Title: Serum anionic metabolites in early mild COVID-19 compared with RT-PCR-negative patients

Serum was collected within five days of symptom onset from COVID-19 patients whose illness stayed mild, meaning they never developed pneumonia. It was compared with serum from hospital patients who tested negative by RT-PCR. Metabolites were measured by ion chromatography with high-resolution mass spectrometry.

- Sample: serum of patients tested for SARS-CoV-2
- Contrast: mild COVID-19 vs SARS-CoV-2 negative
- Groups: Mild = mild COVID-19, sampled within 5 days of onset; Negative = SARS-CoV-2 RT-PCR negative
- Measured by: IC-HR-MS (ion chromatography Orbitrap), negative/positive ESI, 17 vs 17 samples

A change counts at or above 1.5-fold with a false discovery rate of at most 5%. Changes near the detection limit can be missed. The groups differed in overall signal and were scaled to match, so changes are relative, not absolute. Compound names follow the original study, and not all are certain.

Of 187 compounds compared, 16 were higher and 16 lower in “Mild” than in “Negative”.

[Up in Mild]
- gamma-Glutamyllysine; 14×, q=0.005
- N-Acetylglucosamine 1-phosphate; 13×, q=5e-05
- 3-Phosphoglyceric acid or 2-Phosphoglyceric acid; 3.7×, q=0.01
- Phosphoethanolamine; 3.7×, q=0.001
- 2,3-Dihydroxybenzoic acid; 2.9×, q=0.005
- Glyceric acid; 2.6×, q=0.0001
- 4-Hydroxyphenylpyruvic acid; 2.6×, q=0.002
- Fructose 6-phosphate; 2.5×, q=0.0008
- Galactose 1-phosphate; 2.4×, q=0.0005
- Ala-Ala; 2.2×, q=0.01
- Gentisic acid; 2×, q=0.03
- Phosphate; 1.9×, q=6e-05
- Lanthionine; 1.9×, q=0.05
- 3-Hydroxyphenylacetic acid; 1.6×, q=0.005
- 4-Methyl-2-oxopentanoic acid; 1.6×, q=0.0008

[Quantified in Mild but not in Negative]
- Threonic acid; 14/17 replicates

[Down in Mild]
- gamma-Glutamylhomocysteine; 5.4×, q=0.0005
- gamma-Glutamylglutamic acid; 3.6×, q=0.004
- Pyridoxal 5'-phosphate; 3.1×, q=0.005
- 5-Keto-gluconic acid; 2.8×, q=0.002
- 2-Succinylcysteine; 2.8×, q=3e-05
- gamma-Glutamyltyrosine; 2.7×, q=3e-05
- gamma-Glutamyltryptophan; 2.6×, q=0.0004
- gamma-Glutamyltaurine; 2.4×, q=0.009
- Asp-Asp-Gly; 2.3×, q=0.005
- Ascorbic acid; 2.2×, q=0.003
- gamma-Glutamylmethionine; 1.9×, q=0.02
- dGDP; 1.9×, q=0.03
- Glucuronic acid; 1.9×, q=0.003
- ADP; 1.8×, q=0.03
- Xanthine; 1.6×, q=0.005
- Dihydrouracil; 1.6×, q=0.04

Gamma-glutamyllysine and N-acetylglucosamine 1-phosphate are among the largest increases, alongside glycolytic intermediates such as fructose 6-phosphate and phosphoglycerate. Several other gamma-glutamyl dipeptides, pyridoxal 5'-phosphate and ascorbic acid are lower. Control sera came from one hospital over a narrower period than the patient sera, so collection differences cannot be fully excluded.